TGGT1_273460 (Eukaryotic translation initiation factor 3 subunit L), Toxoplasma gondii

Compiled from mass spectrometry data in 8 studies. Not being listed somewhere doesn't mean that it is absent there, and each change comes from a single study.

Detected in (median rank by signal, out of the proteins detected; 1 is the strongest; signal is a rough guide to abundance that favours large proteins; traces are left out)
tachyzoites: #180 of 4400 (3 studies, 170 to 200)
cultured cells: #190 of 2600 (1 study)

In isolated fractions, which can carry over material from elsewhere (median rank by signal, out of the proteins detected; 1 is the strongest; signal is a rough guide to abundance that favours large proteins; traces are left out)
tachyzoites, secreted proteins: #100 of 610 (1 study)
tachyzoites, cytoskeleton: #150 of 980 (1 study)

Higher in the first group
cultured human cells; Toxoplasma gondii infection vs uninfected: quantified only in infected (n=6)

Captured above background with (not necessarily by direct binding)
anti-HA immunoprecipitations from Toxoplasma gondii tachyzoites; SDHB-HA pull-down vs QCR2-HA pull-down: 5.5-fold (n=4)